**Dedicator of cytokinesis 1 (DOCK1) in Sus scrofa [A0A287A2N5]**

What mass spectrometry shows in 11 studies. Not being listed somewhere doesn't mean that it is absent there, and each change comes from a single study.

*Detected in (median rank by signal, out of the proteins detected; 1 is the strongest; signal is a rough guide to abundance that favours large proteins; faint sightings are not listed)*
• lung; #1200 of 2800 (2 studies, 570 to 1800)
• pancreatic ductal organoids; #2600 of 8300 (1 study)
• lung upper lobe; #1500 of 2900 (1 study)
• lung lower lobe; #1700 of 3200 (1 study)
• ileum; #1700 of 3300 (1 study)
• endometrium; #2100 of 5100 (1 study)
• pancreas; #2500 of 6500 (2 studies, 2400 to 2700)
• lung; #2900 of 6100 (1 study)
• anterior pituitary cells; #3000 of 6400 (1 study)
• liver; #3400 of 5600 (1 study)

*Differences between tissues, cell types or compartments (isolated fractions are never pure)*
• gastrointestinal mucus of adult pig | jejunum vs proximal colon | 1.3× lower (n=3)